# SLC25A10 – Solute carrier family 25 member 10 in Oryctolagus cuniculus

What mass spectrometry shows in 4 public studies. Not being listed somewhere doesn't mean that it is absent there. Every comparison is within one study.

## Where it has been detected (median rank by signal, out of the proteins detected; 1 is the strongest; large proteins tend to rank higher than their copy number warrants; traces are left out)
* liver: #250 of 800 (2 studies, 240 to 270)
* liver (Oryctolagus cuniculus with Rabbit haemorrhagic disease virus): #820 of 1200 (1 study)
* heart left ventricle: #2200 of 4300 (1 study)